**Trypanosoma cruzi C4B63_175g16 (Pre-mRNA-processing factor 19) [A0A2V2UM91]**

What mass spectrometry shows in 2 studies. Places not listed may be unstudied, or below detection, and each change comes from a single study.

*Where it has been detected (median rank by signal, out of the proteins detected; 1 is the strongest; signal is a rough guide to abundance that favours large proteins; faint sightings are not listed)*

* cultured cells — rank 1100 of 3200 (1 study)
* cultured cells (Trypanosoma cruzi with Rattus norvegicus) — rank 1400 of 3100 (1 study)
* trypomastigotes — rank 1500 of 2300 (1 study)

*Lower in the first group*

* Trypanosoma cruzi Sylvio X10 amastigotes purified from infected H9-C2 cardiomyocyte cultures vs Trypanosoma cruzi Sylvio X10 epimastigotes from axenic culture; amastigotes vs epimastigotes: 1.5-fold (n=4)
* Trypanosoma cruzi Sylvio X10 cell culture-derived trypomastigotes from infected H9-C2 cardiomyocyte cultures vs Trypanosoma cruzi Sylvio X10 epimastigotes from axenic culture; cell-derived trypomastigotes vs epimastigotes: 2-fold (n=4)